Title: Acid-labile subunit (IGFALS), Sus scrofa

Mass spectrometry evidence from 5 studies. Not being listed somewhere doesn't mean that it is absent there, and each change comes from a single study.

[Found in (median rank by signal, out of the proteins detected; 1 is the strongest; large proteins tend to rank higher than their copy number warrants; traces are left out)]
blood plasma | no. 89 of 1000 (1 study)
blood serum | no. 140 of 320 (1 study)
granulosa cells | no. 1000 of 3100 (1 study)
lung | no. 3900 of 6100 (1 study)

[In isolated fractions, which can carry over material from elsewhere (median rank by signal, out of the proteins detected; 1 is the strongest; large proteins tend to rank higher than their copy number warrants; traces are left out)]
blood plasma, depleted of abundant proteins | no. 170 of 1100 (1 study)

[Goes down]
abdominal sepsis with early APRV vs sham laparotomy [blood plasma of female Yorkshire pigs depleted of abundant proteins, 36 h into the experiment]: 1.7-fold (n=4)